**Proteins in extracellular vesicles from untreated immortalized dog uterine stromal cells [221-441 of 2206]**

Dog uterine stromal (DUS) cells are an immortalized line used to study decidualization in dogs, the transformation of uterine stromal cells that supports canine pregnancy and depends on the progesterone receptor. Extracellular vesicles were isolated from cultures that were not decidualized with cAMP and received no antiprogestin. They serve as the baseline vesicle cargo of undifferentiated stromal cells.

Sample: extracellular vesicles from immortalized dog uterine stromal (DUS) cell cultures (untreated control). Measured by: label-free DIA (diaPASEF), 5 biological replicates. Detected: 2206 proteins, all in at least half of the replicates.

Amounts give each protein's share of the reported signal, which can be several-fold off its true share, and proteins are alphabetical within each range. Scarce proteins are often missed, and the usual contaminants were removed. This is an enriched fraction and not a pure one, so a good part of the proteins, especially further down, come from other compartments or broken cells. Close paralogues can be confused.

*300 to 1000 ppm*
symbol	accession	protein name
A0A8I3PHH5	A0A8I3PHH5	fructose-bisphosphate aldolase
A0A8I3PJW0	A0A8I3PJW0	Proteasome 20S subunit alpha 6
A0A8I3PUW7	A0A8I3PUW7	S100/CaBP-9k-type calcium binding subdomain domain-containing protein
A0A8P0SW83	A0A8P0SW83	Elongation factor 1-gamma
AARS1	A0A8I3MTZ3	Alanine--tRNA ligase
ABCB6	A0A8I3SCB4	ATP-binding cassette sub-family B member 6
ACACA	A0A8I3N2K7	Acetyl-CoA carboxylase 1
ACTN4	A0A8I3RTY1	Actinin alpha 4
ACTR1A	P61162	Alpha-centractin
AGRN	A0A8I3PLC3	Agrin
ALPL	A0A8I3MGB5	Alkaline phosphatase
AP2B1	A0A8I3NCI2	AP complex subunit beta
AP2M1	A0A8I3PSX7	AP-2 complex subunit mu
ATIC	A0A8I3PLT1	Bifunctional purine biosynthesis protein ATIC
ATP1B1	P06583	Sodium/potassium-transporting ATPase subunit beta-1
ATP2B1	A0A8I3NYA8	Calcium-transporting ATPase
ATP2B4	A0A8I3PEN3	Calcium-transporting ATPase
BASP1	A0A8I3MP32	Brain abundant membrane attached signal protein 1
BUB3	A0A8P0SHK7	BUB3 mitotic checkpoint protein
CAPZA1	A0A8I3NF50	F-actin-capping protein subunit alpha
CCT2	A0A8I3NY48	T-complex protein 1 subunit beta
CCT3	A0A8I3RV88	T-complex protein 1 subunit gamma
CCT5	A0A8I3PEA3	T-complex protein 1 subunit epsilon
CCT6A	A0A8I3NC97	Chaperonin containing TCP1 subunit 6A
CD63	A0A8P0SUV2	CD63 molecule
CD9	A0A8I3Q7Y3	Tetraspanin
CEMIP2	A0A8I3RQN5	hyaluronoglucosaminidase
CHMP2B	A0A8P0NA64	Charged multivesicular body protein 2B
CHMP4A	A0A8I3N241	Charged multivesicular body protein 4A
CLIC1	A0A8I3NMK5	Chloride intracellular channel protein
CLTA	A0A8I3NHV2	Clathrin light chain
COL1A2	O46392	Collagen alpha-2(I) chain
COPA	A0A8I3Q9Z2	Coatomer subunit alpha
COPB2	A0A8I3S666	Coatomer subunit beta'
DDX21	A0A8I3RSL8	RNA helicase
DDX3X	A0A8I3PU36	RNA helicase
DHRS13	A0A8P0NJZ9	Flotillin
DHX15	A0A8I3N998	RNA helicase
DLA-12	A0A8I3NSU2	MHC class I DLA-12
DNAJA1	A0A8P0N4Y4	DnaJ heat shock protein family (Hsp40) member A1
DYNC1H1	A0A8I3RSP2	Dynein cytoplasmic 1 heavy chain 1
EPCAM	A0A8I3MNS0	Epithelial cell adhesion molecule
EPRS1	A0A8I3SBI9	Glutamyl-prolyl-tRNA synthetase 1
FARP1	A0A8P0SB19	FERM, ARH/RhoGEF and pleckstrin domain protein 1
FBL	A0A8I3MM38	Fibrillarin
FLOT1	A0A8I3N2F7	Flotillin
FSCN1	A0A8P0P1R8	Fascin actin-bundling protein 1
FUBP1	A0A8I3RST4	K Homology domain-containing protein
FZD2	A0A8I3N4R2	Frizzled-2
G6PD	A0A8I3Q7C5	Glucose-6-phosphate 1-dehydrogenase
GNA11	P52206	Guanine nucleotide-binding protein subunit alpha-11
GNAI3	A0A8I3RSE4	G protein subunit alpha i3
GPRC5A	A0A8I3PWR7	G protein-coupled receptor class C group 5 member A
H1-10	A0A8I3P7C3	H15 domain-containing protein
H2BC10	A0A8I3NV88	Histone H2B
HGSNAT	A0A8I3P2G0	Heparan-alpha-glucosaminide N-acetyltransferase
HNRNPA2B1	A0A8I3NCE9	Heterogeneous nuclear ribonucleoproteins A2/B1
HNRNPF	A0A8I3PTS4	Heterogeneous nuclear ribonucleoprotein F
HNRNPK	A0A8I3MXC5	Heterogeneous nuclear ribonucleoprotein K
HP1BP3	A0A8I3N1I6	Heterochromatin protein 1 binding protein 3
HSPA2	A0A8I3N1B1	Heat shock protein family A (Hsp70) member 2
ITGA1	A0A8I3MCY9	Integrin subunit alpha 1
ITGA7	A0A8I3NBB5	Integrin subunit alpha 7
ITGAV	A0A8I3P4U9	Integrin subunit alpha V
KHSRP	A0A8I3RYB2	KH-type splicing regulatory protein
KPNB1	A0A8I3NZP6	Karyopherin subunit beta 1
LAMB1	A0A8I3PH89	Laminin subunit beta 1
LDHB	A0A8I3NY38	L-lactate dehydrogenase
LMNA	A0A8I3NEK0	Lamin A/C
LOC100855538	A0A8I3NTF5	40S ribosomal protein S24
LOC100856028	A0A8I3Q595	K Homology domain-containing protein
LOC100856782	A0A8I3S301	T-complex protein 1 subunit eta
LOC119865194	A0A8I3NHM7	40S ribosomal protein S20
LOC119869994	A0A8I3MLH7	MARCKS-related protein
LOC119881669	A0A8I3Q1V5	peptidylprolyl isomerase
LYN	A0A8P0T8A1	Tyrosine-protein kinase
MCM2	A0A8I3NR86	DNA replication licensing factor MCM2
MCOLN1	A0A8I3Q7K0	Mucolipin TRP cation channel 1
MDH1	A0A8I3P822	Malate dehydrogenase
MSN	A0A8I3PWU6	Moesin
MTHFD1	A0A8I3MJJ7	C-1-tetrahydrofolate synthase, cytoplasmic
NCL	A0A8I3PNX7	Nucleolin
NID2	A0A8P0SJ35	Nidogen 2
NOP56	A0A8I3P2E5	NOP56 ribonucleoprotein
NPTN	A0A8I3PYD1	Neuroplastin
NUDC	A0A8I3N734	Nuclear migration protein nudC
PARP4	A0A8P0SCN0	Poly [ADP-ribose] polymerase
PCNA	A0A8I3QKL0	Proliferating cell nuclear antigen
PEF1	A0A8I3N1U8	Penta-EF-hand domain containing 1
PFN1	A0A8I3MSY8	Profilin
PGD	A0A8I3MQ54	6-phosphogluconate dehydrogenase, decarboxylating
PKP4	A0A8P0TC61	Plakophilin 4
PLD3	A0A8I3MMY6	Phospholipase D family member 3
PLEC	A0A8I3N0L9	Plectin
PLEKHB2	A0A8I3NWW5	Pleckstrin homology domain containing B2
PLXNB2	A0A8P0PKY7	Plexin B2
PRMT1	A0A8I3PS34	Protein arginine methyltransferase 1
PSAT1	A0A8P0S7H0	Phosphoserine aminotransferase
PSMA1	A0A8I3PCT4	Proteasome subunit alpha type
PSMA4	A0A8I3NP66	Proteasome subunit alpha type
PSMA7	A0A8I3NW81	Proteasome subunit alpha type
PSMB6	A0A8I3RT39	Proteasome subunit beta
PSMC1	A0A8P0SLQ3	Proteasome 26S subunit, ATPase 1
PSMC2	A0A8I3NXK9	Proteasome 26S subunit, ATPase 2
PSMC4	A0A8I3MR89	Proteasome 26S subunit, ATPase 4
PSMC5	A0A8P0TJF0	AAA+ ATPase domain-containing protein
PTK7	A0A8I3N574	Protein tyrosine kinase 7 (inactive)
PTMS	A0A8I3Q2X8	Parathymosin
PYGB	A0A8I3Q024	Alpha-1,4 glucan phosphorylase
RAB10	P24409	Ras-related protein Rab-10
RAB14	A0A8I3NXU2	Ras-related protein Rab-14
RAB9A	P24408	Ras-related protein Rab-9A
RACK1	A0A8I3RSQ2	Receptor for activated C kinase 1
RALA	A0A8I3PAK3	RAS like proto-onco A
RALB	A0A8I3S667	RAS like proto-onco B
RBM26	A0A8I3QFH8	RNA binding motif protein 26
RPL5	A0A8I3NV94	Ribosomal protein L5
RPS12	A0A8I3RTT6	40S ribosomal protein S12
RPS14	A0A8I3N3W6	Ribosomal protein S14
RPS15	A0A8I3NP87	40S ribosomal protein S15
RPS5	A0A8I3RQY4	Ribosomal protein S5
RPS7	A0A8I3PDN3	40S ribosomal protein S7
RRS1	A0A8I3P8D6	Ribosome biogenesis regulatory protein
RTCB	A0A8I3N8Q9	RNA-splicing ligase RtcB homolog
RUVBL1	A0A8I3P6G1	RuvB-like helicase
RUVBL2	A0A8I3MBF5	RuvB-like helicase
SCARB2	A0A8I3Q374	Scavenger receptor class B member 2
SEMA3C	A0A8I3PRC1	Semaphorin-3C
SFPQ	A0A8I3NK76	RRM domain-containing protein
SHMT1	A0A8P0NUV5	Serine hydroxymethyltransferase
SHMT2	A0A8I3N480	Serine hydroxymethyltransferase
SRSF3	A0A8I3RVB0	Serine and arginine rich splicing factor 3
STARD3NL	A0A8I3PML6	STARD3 N-terminal like
STX7	A0A8I3MNH2	Syntaxin 7
SYNCRIP	A0A8I3NM71	Synaptotagmin binding cytoplasmic RNA interacting protein
TALDO1	A0A8I3P237	Transaldolase
TCIRG1	A0A8I3MZT8	V-type proton ATPase subunit a
TEP1	A0A8I3PIH0	Telomerase associated protein 1
TKT	A0A8P0P403	Transketolase
TMEM106B	A0A8I3S576	Transmembrane protein 106B
TMEM119	A0A8I3PQ35	Transmembrane protein 119
TNC	A0A8I3NFV4	Tenascin C
TOP1	A0A8I3SCI3	DNA topoisomerase I
TUBB6	A0A8I3MYG1	Tubulin beta chain
UBA1	A0A8I3Q2T9	E1 ubiquitin-activating enzyme
UBE2M	A0A8I3MA68	Ubiquitin conjugating enzyme E2 M
UBE2N	A0A8I3P6I7	Ubiquitin conjugating enzyme E2 N
VAMP7	A0A8I3S360	Vesicle associated membrane protein 7
VCL	A0A8P0SJT6	Vinculin
VCP	A0A8I3N153	Transitional endoplasmic reticulum ATPase
VPS37B	A0A8I3S1J5	VPS37B subunit of ESCRT-I
VPS4A	A0A8I3N2G3	vesicle-fusing ATPase
VTA1	A0A8I3N6U8	Vesicle trafficking 1
Y-FGCZCont00090	Y-FGCZCont00090	zz_FGCZCont0089_P08727_K1C19_HUMAN blastpHomologue_0.0
Y-FGCZCont00099	Y-FGCZCont00099	zz_FGCZCont0098_Q06830_PRDX1_HUMAN blastpHomologue_4.0e-148
Y-FGCZCont00234	Y-FGCZCont00234	zz_FGCZCont0233_P04259_K2C6B_HUMAN blastpHomologue_0.0
Y-FGCZCont00248	Y-FGCZCont00248	zz_FGCZCont0247_Q0ZQK7_PPIA_NOMLE blastpHomologue_1.0e-119
Y-FGCZCont00288	Y-FGCZCont00288	
YES1	Q28923	Tyrosine-protein kinase Yes
YWHAE	A0A8I3NMG3	14-3-3 domain-containing protein
YWHAQ	A0A8I3PQU8	14-3-3 protein theta
ZDHHC20	A0A8I3PF12	Palmitoyltransferase

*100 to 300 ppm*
symbol	protein id	name
ACP2	A0A8I3PQV8	Acid phosphatase 2, lysosomal
ACSS2	A0A8I3P3P4	propionate--CoA ligase
AP1B1	A0A8P0P7U0	Adaptor related protein complex 1 subunit beta 1
BST2	A0A8I3PUF0	Bone marrow stromal antigen 2
CD44	Q28284	CD44 antigen
CLTB	A0A8I3NLC1	Clathrin light chain
CSE1L	A0A8I3PFQ8	Exportin-2
CTNNA1	A0A8I3PJB0	Catenin alpha 1
CXADR	A0A8I3PIX4	CXADR Ig-like cell adhesion molecule
DARS1	A0A8I3NDI5	Aspartate--tRNA ligase, cytoplasmic
DDX5	A0A8I3PSN4	Probable ATP-dependent RNA helicase DDX5
DDX50	A0A8I3MME1	RNA helicase
DHX9	A0A8I3RTG4	RNA helicase
DPP4	A0A8I3Q958	Dipeptidyl peptidase 4
FLNA	A0A8I3Q4P5	Filamin A
GPIIIa	A0A8I3PMU9	Integrin beta
GSTM3	A0A8I3N2E9	Glutathione S-transferase
HDAC2	A0A8I3S1X7	Histone deacetylase 2
HNRNPL	A0A8I3MVT0	Heterogeneous nuclear ribonucleoprotein L
HSPA5	A0A8I3NCJ5	78 kDa glucose-regulated protein
HTRA1	A0A8I3PAG9	HtrA serine peptidase 1
IQGAP1	A0A8I3MM93	IQ motif containing GTPase activating protein 1
JUP	A0A8I3NL10	Junction plakoglobin
MACF1	A0A8I3Q298	Microtubule actin crosslinking factor 1
MAPK1	A0A8I3PZP0	Mitogen-activated protein kinase
MCM5	A0A8I3N7J5	DNA replication licensing factor MCM5
MCM7	A0A8I3MQG2	DNA replication licensing factor MCM7
MVB12B	A0A8I3NB11	Multivesicular body subunit 12B
NAPA	A0A8I3MLQ0	NSF attachment protein alpha
NDRG1	A0A8P0NYY3	N-myc downstream regulated 1
NEDD4L	A0A8P0NVL4	HECT-type E3 ubiquitin transferase
NME2	Q50KA8	Nucleoside diphosphate kinase B
NPM1	A0A8I3MEU8	Nucleophosmin
PACSIN2	A0A8I3NW16	Protein kinase C and casein kinase substrate in neurons 2
PACSIN3	A0A8I3PJG5	Protein kinase C and casein kinase substrate in neurons 3
PAK2	A0A8P0PD56	non-specific serine/threonine protein kinase
PGAM1	A0A8I3SC19	Phosphoglycerate mutase
PSMA5	A0A8I3N3S4	Proteasome subunit alpha type
PSMD12	A0A8I3PZT2	Proteasome 26S subunit, non-ATPase 12
PVR	A0A8I3N5J7	PVR cell adhesion molecule
RAB1B	A0A8I3NRF8	RAB1B, member RAS oncogene family
RAB2A	P61105	Ras-related protein Rab-2A
RANBP1	A0A8I3PY37	RAN binding protein 1
RDX	A0A8I3MN27	Radixin
RHOA	P24406	Transforming protein RhoA
SCARB1	A0A8I3S1R6	Scavenger receptor class B member 1
SF3B3	A0A8I3MQG0	Splicing factor 3b subunit 3
SLC15A4	A0A8I3Q3M9	Solute carrier family 15 member 4
SLC26A11	A0A8I3NJ14	Solute carrier family 26 member 11
SULT1A1	Q29476	Sulfotransferase 1A1
TM7SF3	A0A8I3PQ85	Transmembrane 7 superfamily member 3
TPM3	A0A8I3P0W2	Tropomyosin 3
TTYH2	A0A8I3NXW9	Protein tweety homolog
VPS35	A0A8I3NTA9	Vacuolar protein sorting-associated protein 35
WBP2	A0A8I3S641	WW domain binding protein 2
WDR1	A0A8I3MN98	WD repeat domain 1
Y-FGCZCont00001	Y-FGCZCont00001	zz_FGCZCont0000_P61626_LYSC_HUMAN blastpHomologue_5.0e-107
Y-FGCZCont00098	Y-FGCZCont00098	zz_FGCZCont0097_P02768_ALBU_HUMAN blastpHomologue_0.0
Y-FGCZCont00356	Y-FGCZCont00356	Q3ZBD7 SWISS-PROT:Q3ZBD7 (Bos taurus) Glucose-6-phosphate isomerase